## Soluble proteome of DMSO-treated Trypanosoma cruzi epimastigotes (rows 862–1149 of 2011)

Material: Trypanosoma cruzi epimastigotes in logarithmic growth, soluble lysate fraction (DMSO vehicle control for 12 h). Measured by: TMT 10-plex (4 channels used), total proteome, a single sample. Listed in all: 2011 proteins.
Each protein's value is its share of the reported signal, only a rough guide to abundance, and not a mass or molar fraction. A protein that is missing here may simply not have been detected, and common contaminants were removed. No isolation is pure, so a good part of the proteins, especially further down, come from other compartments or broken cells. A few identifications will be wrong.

862. C4B63_89g44, proteasome beta-1 subunit — 0.037%
863. C4B63_12g293, exonuclease — 0.037%
864. C4B63_42g196, Uncharacterized protein — 0.037%
865. C4B63_79g51, metallo-peptidase, Clan MG, Family M24 — 0.037%
866. C4B63_7g430, 1,2-Dihydroxy-3-keto-5-methylthiopentene dioxygenase — 0.037%
867. C4B63_212g19, 40S ribosomal protein S21 — 0.036%
868. C4B63_11g50, General negative regulator of transcription subunit 5 — 0.036%
869. C4B63_60g133, protein tyrosine phosphatase-like protein — 0.036%
870. C4B63_34g375, Soluble NSF attachment protein, SNAP (paraflagelar rod component) — 0.036%
871. C4B63_87g16, pitrilysin-like metalloprotease — 0.036%
872. C4B63_89g48, conserved hypothetical protein — 0.036%
873. C4B63_10g453, ABC transporter — 0.036%
874. C4B63_31g109, ribose-phosphate pyrophosphokinase — 0.036%
875. C4B63_63g100, Glycosomal membrane protein — 0.036%
876. C4B63_81g62, glutamine aminotransferase — 0.036%
877. C4B63_76g63, 40S ribosomal protein S15 — 0.036%
878. C4B63_9g2075c, small nuclear ribonucleoprotein SmD2 — 0.036%
879. C4B63_25g257, zinc-finger protein ZPR1 — 0.035%
880. C4B63_2g350, Lsm12 protein — 0.035%
881. C4B63_49g329c, centrin-4 — 0.035%
882. C4B63_51g97, 60S ribosomal protein L18 — 0.035%
883. C4B63_14g97, isoleucyl-tRNA synthetase — 0.035%
884. C4B63_80g17, ATP binding protein-like protein — 0.035%
885. C4B63_19g80, epsin — 0.035%
886. C4B63_23g186, aspartyl aminopeptidase — 0.035%
887. C4B63_56g76, S-adenosyl-L-methionine-dependent tRNA 4-demethylwyosine synthase — 0.035%
888. C4B63_25g294, Thioredoxin-like — 0.035%
889. C4B63_80g7, 60S ribosomal protein L8 — 0.035%
890. C4B63_4g462, arginase — 0.035%
891. C4B63_10g492, Uncharacterized protein — 0.035%
892. C4B63_10g445, Elongation factor Ts, mitochondrial — 0.035%
893. C4B63_42g251, Chromatin target of PRMT1 protein C-terminal domain-containing protein — 0.035%
894. C4B63_17g193, Ras-related protein RAB2B — 0.035%
895. C4B63_48g132, universal minicircle sequence binding protein — 0.035%
896. C4B63_18g220, kinesin — 0.035%
897. C4B63_4g86, 60S ribosomal protein L17 — 0.035%
898. C4B63_81g45, tyrosine specific protein phosphatase(fragment) — 0.035%
899. C4B63_69g57c, thioredoxin — 0.035%
900. C4B63_7g275, NAD dependent epimerase/dehydratase family — 0.034%
901. C4B63_6g258, Vacuolar proton pump subunit B — 0.034%
902. C4B63_137g5, 40S ribosomal protein S17 — 0.034%
903. C4B63_20g355, Nucleotide exchange factor Fes1 domain-containing protein — 0.034%
904. C4B63_26g198, cAMP specific phosphodiesterase — 0.034%
905. C4B63_7g103, DoxX — 0.034%
906. C4B63_48g160, mitochondrial RNA binding complex 1 subunit — 0.034%
907. C4B63_58g63, Major vault protein — 0.034%
908. C4B63_42g562c, ER membrane protein complex subunit 4 — 0.034%
909. C4B63_47g40, CS domain containing protein — 0.034%
910. C4B63_84g49, RNA-binding protein — 0.034%
911. C4B63_6g412, RNA-editing substrate-binding complex 7 protein domain-containing protein — 0.034%
912. C4B63_23g268, Tubulin-specific chaperone E — 0.034%
913. C4B63_22g162, cysteine peptidase, Clan CA, family C2 — 0.034%
914. C4B63_25g321, Uncharacterized protein — 0.034%
915. C4B63_55g95, tyrosyl or methionyl-tRNA synthetase — 0.034%
916. C4B63_19g76, conserved hypothetical protein — 0.034%
917. C4B63_58g125, NTF2 domain-containing protein — 0.034%
918. C4B63_52g40, immunodominant antigen — 0.034%
919. C4B63_60g80, dihydroorotase — 0.034%
920. C4B63_79g26, proteasome regulatory non-ATP-ase subunit 5 — 0.034%
921. C4B63_127g52, serine/threonine-protein kinase A(fragment) — 0.034%
922. C4B63_42g82, RNA-binding protein — 0.033%
923. C4B63_52g158, TPR-repeat-containing chaperone protein DNAJ — 0.033%
924. C4B63_60g159, Nodulin-like domain-containing protein — 0.033%
925. C4B63_2g1634c, Uncharacterized protein — 0.033%
926. C4B63_54g19, 3-keto-dihydrosphingosine reductase — 0.033%
927. C4B63_14g45, CCR4-NOT transcription complex subunit 10 — 0.033%
928. C4B63_32g206, fatty acid desaturase — 0.033%
929. C4B63_18g214, S-adenosylmethionine decarboxylase proenzyme — 0.033%
930. C4B63_85g68, heat shock protein 70 (hsp70) — 0.033%
931. C4B63_13g148, dolicholphosphate-mannose synthase — 0.033%
932. C4B63_17g41, Uncharacterized protein R166.3 — 0.033%
933. C4B63_138g26, translation-associated element 2 — 0.033%
934. C4B63_18g180, Tetratricopeptide repeat protein 39B — 0.033%
935. C4B63_46g140c, ubiquitin-conjugating enzyme — 0.033%
936. C4B63_127g37, Uncharacterized protein — 0.033%
937. C4B63_38g168, adenylosuccinate lyase — 0.033%
938. C4B63_23g248, inorganic pyrophosphatase — 0.033%
939. C4B63_354g9, ribosomal P protein AGP2beta-1 — 0.033%
940. C4B63_19g23, intraflagellar transport protein 88 — 0.033%
941. C4B63_43g192, vesicle-associated membrane protein — 0.033%
942. C4B63_8g560, Adenine phosphoribosyltransferase — 0.033%
943. C4B63_1g57 — 0.033%
944. C4B63_32g1409c, cysteine peptidase inhibitor (Chagasin) — 0.033%
945. C4B63_81g41, Suppressor of disruption of TFIIS — 0.032%
946. C4B63_39g321, Radial spoke head 10 homolog B — 0.032%
947. C4B63_2g208c, aminopeptidase P — 0.032%
948. C4B63_84g22, conserved hypothetical protein — 0.032%
949. C4B63_54g23, enoyl-CoA hydratase/isomerase family protein — 0.032%
950. C4B63_23g116, Importin beta-like SAD2 — 0.032%
951. C4B63_6g493, serine/threonine-protein phosphatase PP1 — 0.032%
952. C4B63_13g310, NAD(P)-dependent oxidoreductase — 0.032%
953. C4B63_78g33, Oxidoreductase HTATIP2 — 0.032%
954. C4B63_13g1060c, Uncharacterized protein — 0.032%
955. C4B63_165g34, dynein-associated protein — 0.032%
956. C4B63_49g81, translation initiation factor IF-2 — 0.032%
957. C4B63_2g5, casein kinase II — 0.032%
958. C4B63_24g267, U3 snoRNP-associated protein-like YAOH — 0.032%
959. C4B63_87g12, cytochrome c1, heme protein, mitochondrial — 0.032%
960. C4B63_9g383, Present in the outer mitochondrial membrane proteome 22 — 0.032%
961. C4B63_43g196, adenylate kinase 1 — 0.031%
962. C4B63_4g248, Ras-related protein Rab5A — 0.031%
963. C4B63_4g479, U3 snoRNA-associated protein UTP11 — 0.031%
964. C4B63_25g325, mRNA 5'-phosphatase — 0.031%
965. C4B63_55g88, coatomer delta subunit — 0.031%
966. C4B63_2g36, conserved hypothetical protein — 0.031%
967. C4B63_5g794, Damage-specific DNA binding protein — 0.031%
968. C4B63_4g419, Guanine nucleotide-binding protein-like 3 N-terminal domain-containing protein — 0.031%
969. C4B63_19g45, isovaleryl-coA dehydrogenase — 0.031%
970. C4B63_83g25, ATP-dependent RNA helicase — 0.031%
971. C4B63_95g55, ubiquitin-like protein — 0.031%
972. C4B63_2g369, Present in the outer mitochondrial membrane proteome 13 — 0.031%
973. C4B63_351g27c, small myristoylated protein-1 — 0.031%
974. C4B63_129g40, thiolase protein-like protein — 0.031%
975. C4B63_78g44, proteasome regulatory non-ATPase subunit — 0.031%
976. C4B63_164g21, retrotransposon hot spot (RHS) protein — 0.031%
977. C4B63_8g559, Adenine phosphoribosyltransferase — 0.03%
978. C4B63_4g250, Zinc finger, C3HC4 type (RING finger) containing protein — 0.03%
979. C4B63_34g285, imidazolonepropionase — 0.03%
980. C4B63_8g203, prefoldin — 0.03%
981. C4B63_7g59, protein phosphatase 2C — 0.03%
982. C4B63_81g53, GTP-binding protein(fragment) — 0.03%
983. C4B63_9g220, Thioredoxin domain-containing protein PLP3A — 0.03%
984. C4B63_40g160, Trichohyalin-plectin-homology domain-containing protein — 0.03%
985. C4B63_43g141, Uncharacterized protein — 0.03%
986. C4B63_40g126, TOM1-like protein 9 — 0.03%
987. C4B63_19g205, glycosomal transporter (GAT3) — 0.03%
988. C4B63_32g268, lysophospholipase — 0.03%
989. C4B63_44g223, Calpain-like protein 2 — 0.03%
990. C4B63_55g56, conserved hypothetical protein — 0.03%
991. C4B63_51g451c, 40S ribosomal protein S12 — 0.03%
992. C4B63_25g201, UDP-GlcNAc:polypeptide N-acetylglucosaminyltransferase — 0.03%
993. C4B63_18g216, RNA-binding protein 42 (RNA-binding motif protein 42) — 0.03%
994. C4B63_19g1170c, Prefoldin subunit 4 — 0.03%
995. C4B63_68g111, trans-sialidase, Group II — 0.03%
996. C4B63_19g1437c, conserved hypothetical protein — 0.03%
997. C4B63_113g41, thiol-dependent reductase 1 — 0.03%
998. C4B63_93g93, Uncharacterized protein — 0.029%
999. C4B63_57g70, Uncharacterized protein — 0.029%
1000. C4B63_4g65, multiprotein-bridging factor 1 — 0.029%
1001. C4B63_20g140, protein phosphatase 2A catalytic subunit — 0.029%
1002. C4B63_20g747c, cyclin-dependent kinases regulatory subunit — 0.029%
1003. C4B63_12g2035c, zinc-finger protein 2 — 0.029%
1004. C4B63_66g5, retrotransposon hot spot (RHS) protein — 0.029%
1005. C4B63_54g173, conserved hypothetical protein — 0.029%
1006. C4B63_19g271, Uncharacterized protein — 0.029%
1007. C4B63_55g26, conserved hypothetical protein — 0.029%
1008. C4B63_9g494, cytochrome-b5 reductase — 0.029%
1009. C4B63_9g436, Uncharacterized protein — 0.029%
1010. C4B63_28g28, copper homeostasis protein — 0.029%
1011. C4B63_93g71, soluble N-ethylmaleimide sensitive factor (NSF) attachment protein — 0.029%
1012. C4B63_7g345, transmembrane/endomembrane-like protein — 0.029%
1013. C4B63_2g362, PH domain-containing protein — 0.029%
1014. C4B63_45g84, conserved hypothetical protein — 0.029%
1015. C4B63_4g349, Uncharacterized protein — 0.029%
1016. C4B63_65g17, retrotransposon hot spot protein (RHS) — 0.029%
1017. C4B63_23g1303c, peptidyl-prolyl cis-trans isomerase NIMA-interacting 4 — 0.029%
1018. C4B63_34g366, Uncharacterized protein — 0.029%
1019. C4B63_76g52, pyrroline-5-carboxylate reductase — 0.029%
1020. C4B63_7g209, Ribonuclease P protein subunit p25-like protein — 0.029%
1021. C4B63_85g51, fatty acyl CoA syntetase 1 — 0.028%
1022. C4B63_25g305, VWFA domain-containing protein — 0.028%
1023. C4B63_32g211, 60S ribosomal protein L12 — 0.028%
1024. C4B63_13g112, TPR-repeat-containing chaperone protein DNAJ — 0.028%
1025. C4B63_19g141, electron transfer flavoprotein — 0.028%
1026. C4B63_8g194, Uncharacterized protein — 0.028%
1027. C4B63_19g36, conserved hypothetical protein — 0.028%
1028. C4B63_4g478, DNA-directed RNA polymerases I and III subunit RPAC1 — 0.028%
1029. C4B63_22g738c, calpain-like cysteine peptidase — 0.028%
1030. C4B63_3g1095, disulfide isomerase — 0.028%
1031. C4B63_17g51, dTDP-glucose 4,6-dehydratase — 0.028%
1032. C4B63_23g1250c, heat shock protein 20 — 0.028%
1033. C4B63_16g121, dynein heavy chain — 0.028%
1034. C4B63_23g71, conserved hypothetical protein — 0.028%
1035. C4B63_81g92, phosphomannomutase — 0.028%
1036. C4B63_34g317, Uncharacterized protein — 0.028%
1037. C4B63_81g44, tRNA (cytosine(34)-C(5))-methyltransferase — 0.028%
1038. C4B63_4g201, Protein ILITYHIA — 0.028%
1039. C4B63_40g94, conserved hypothetical protein — 0.028%
1040. C4B63_24g246, kynureninase — 0.028%
1041. C4B63_2g718, iron-sulfur cluster assembly protein — 0.028%
1042. C4B63_5g416, conserved hypothetical protein — 0.028%
1043. C4B63_162g21, retrotransposon hot spot protein (RHS) — 0.028%
1044. C4B63_7g391, ubiquitin hydrolase — 0.028%
1045. C4B63_26g1318c, 60S acidic ribosomal protein P2 — 0.028%
1046. C4B63_6g1868c, DNA-binding protein STK 13740 — 0.028%
1047. C4B63_12g208, leucine-rich repeat protein (LRRP) — 0.028%
1048. C4B63_18g157, DNA ligase I — 0.028%
1049. C4B63_9g483, mitochondrial RNA binding complex 1 subunit — 0.027%
1050. C4B63_12g228, protein transport protein SEC61 subunit alpha — 0.027%
1051. C4B63_175g16, Pre-mRNA-processing factor 19 — 0.027%
1052. C4B63_10g437, U-box domain protein — 0.027%
1053. C4B63_4g176, Zn-finger in Ran binding protein and others/FYVE zinc-finger — 0.027%
1054. C4B63_6g510, Zinc finger MYND domain-containing protein 10 — 0.027%
1055. C4B63_25g290, 60S ribosomal protein — 0.027%
1056. C4B63_13g171, N-acetylglucosamine-6-phosphate deacetylase-like protein — 0.027%
1057. C4B63_45g127, phosphoacetylglucosamine mutase — 0.027%
1058. C4B63_4g475, histone H3 variant V — 0.027%
1059. C4B63_193g13, protein associated with differentiation 4 — 0.027%
1060. C4B63_30g247, glucosamine-fructose-6-phosphate aminotransferase — 0.027%
1061. C4B63_78g85c, peptidyl-prolyl cis-trans isomerase — 0.027%
1062. C4B63_27g220, Flagellum attachment zone protein 3 — 0.027%
1063. C4B63_54g186, retrotransposon hot spot (RHS) protein — 0.027%
1064. C4B63_57g65, membrane-bound acid phosphatase 2 — 0.027%
1065. C4B63_16g160, GAF domain/TIP41-like family — 0.027%
1066. C4B63_17g253, Paraflagellar Rod Proteome Component 9 — 0.027%
1067. C4B63_2g564, mRNA export factor MEX67 — 0.027%
1068. C4B63_10g517, tryptophanyl-tRNA synthetase — 0.027%
1069. C4B63_4g172, RNA-binding protein — 0.026%
1070. C4B63_1g39, paraflagellar rod component — 0.026%
1071. C4B63_20g311, Uncharacterized protein — 0.026%
1072. C4B63_2g357, CAAX prenyl protease 1 — 0.026%
1073. C4B63_81g42, transmembrane emp24 domain-containing protein — 0.026%
1074. C4B63_8g486, trypanothione/tryparedoxin dependent peroxidase 2 — 0.026%
1075. C4B63_8g41, RNA-binding protein — 0.026%
1076. C4B63_30g202, COX assembly mitochondrial protein — 0.026%
1077. C4B63_18g149, CAS/CSE/importin domain protein — 0.026%
1078. C4B63_26g284, Trans-sialidase — 0.026%
1079. C4B63_4g350, glycogen synthase kinase 3 — 0.026%
1080. C4B63_78g7, Vacuolar import and degradation protein 27 (VID27) — 0.026%
1081. C4B63_23g211, protein kinase(fragment) — 0.026%
1082. C4B63_141g14, retrotransposon hot spot (RHS) protein — 0.026%
1083. C4B63_4g342, ATP synthase mitochondrial F1 complex assembly factor 2 — 0.026%
1084. C4B63_6g586, proteasome beta 6 subunit — 0.026%
1085. C4B63_52g137, CSD domain-containing protein — 0.026%
1086. C4B63_17g96, Dynein intermediate chain 1, axonemal — 0.026%
1087. C4B63_60g117, dihydroorotate dehydrogenase — 0.026%
1088. C4B63_10g305, UV excision repair protein RAD23 — 0.026%
1089. C4B63_19g135, ubiquitin carboxyl-terminal hydrolase — 0.026%
1090. C4B63_63g47, conserved hypothetical protein — 0.026%
1091. C4B63_563g10, antigenic protein — 0.026%
1092. C4B63_31g46, structural maintenance of chromosome 3 protein — 0.026%
1093. C4B63_78g20, nucleolar RNA-binding protein — 0.026%
1094. C4B63_12g187, MIT domain-containing protein — 0.026%
1095. C4B63_6g322, Uncharacterized protein — 0.026%
1096. C4B63_17g983c, Uncharacterized protein — 0.026%
1097. C4B63_54g179, 2-oxoisovalerate dehydrogenase beta subunit, mitochondrial precursor — 0.025%
1098. C4B63_22g88, Transcription elongation factor 1 domain-containing protein — 0.025%
1099. C4B63_56g75, Vacuolar protein sorting-associated protein VTA1 homolog — 0.025%
1100. C4B63_2g354, isopentenyl-diphosphate delta-isomerase — 0.025%
1101. C4B63_20g362, TPR repeat/SET domain containing protein — 0.025%
1102. C4B63_7g145, Uncharacterized protein — 0.025%
1103. C4B63_46g75, Thiamin pyrophosphokinase 1 — 0.025%
1104. C4B63_45g106, centrin — 0.025%
1105. C4B63_72g82, conserved hypothetical protein — 0.025%
1106. C4B63_18g250, chaperonin HSP60, mitochondrial precursor — 0.025%
1107. C4B63_7g325, ankyrin — 0.025%
1108. C4B63_52g150, Uncharacterized protein — 0.025%
1109. C4B63_4g432, intraflagellar transport protein 80 — 0.025%
1110. C4B63_8g539, C-1-tetrahydrofolate synthase, cytoplasmic — 0.025%
1111. C4B63_48g25, conserved hypothetical protein — 0.025%
1112. C4B63_73g1, arginine N-methyltransferase — 0.025%
1113. C4B63_28g54, Dynein intermediate chain 1, axonemal — 0.025%
1114. C4B63_11g496, retrotransposon hot spot (RHS) protein — 0.025%
1115. C4B63_59g118, phosphoribosylpyrophosphate synthetase — 0.025%
1116. C4B63_28g98, aldo/keto reductase — 0.025%
1117. C4B63_62g91, cyclophilin — 0.025%
1118. C4B63_32g272, RNA-binding protein — 0.025%
1119. C4B63_52g72, WD repeat-containing protein 3 — 0.025%
1120. C4B63_18g150, CAS/CSE/importin domain protein — 0.025%
1121. C4B63_20g161, Intraflagellar transport protein 22 — 0.025%
1122. C4B63_4g431, intraflagellar transport protein 52 — 0.025%
1123. C4B63_76g60, N-acetyltransferase — 0.024%
1124. C4B63_235g10, Uncharacterized protein — 0.024%
1125. C4B63_32g7, cyclophilin — 0.024%
1126. C4B63_26g314, protein kinase — 0.024%
1127. C4B63_236g16, Leucine-rich repeat-containing protein 34 — 0.024%
1128. C4B63_6g257, Vacuolar proton pump subunit B — 0.024%
1129. C4B63_13g263, GPI alpha-mannosyltransferase III — 0.024%
1130. C4B63_52g127, protein kinase — 0.024%
1131. C4B63_52g161, tyrosyl-tRNA synthetase — 0.024%
1132. C4B63_12g246, Uncharacterized protein — 0.024%
1133. C4B63_49g164, alanyl-tRNA synthetase — 0.024%
1134. C4B63_42g206, Ribosome recycling factor domain-containing protein — 0.024%
1135. C4B63_51g115, Proliferation-associated protein 2G4 — 0.024%
1136. C4B63_13g140, dynein light chain — 0.024%
1137. C4B63_2g85, Autophagy-related protein 24 — 0.024%
1138. C4B63_20g219, kinetoplast-associated protein 3 — 0.024%
1139. C4B63_322g12, Hypersensitive-induced response protein-like protein 1 — 0.024%
1140. C4B63_17g272, Metalloprotease M41 FtsH — 0.024%
1141. C4B63_38g67, adenylate kinase — 0.024%
1142. C4B63_19g198, ribokinase — 0.024%
1143. C4B63_70g104, Ribosome biogenesis protein BOP1 homolog — 0.024%
1144. C4B63_20g320, serine/threonine-protein phosphatase PP1 — 0.024%
1145. C4B63_35g1396c, ubiquitin fold modifier protein — 0.023%
1146. C4B63_75g68, calcium motive p-type ATPase — 0.023%
1147. C4B63_7g287, thiolase protein-like protein — 0.023%
1148. C4B63_2g4188c, Heat shock factor-binding protein 1 — 0.023%
1149. C4B63_4g137, N-myristoyl transferase — 0.023%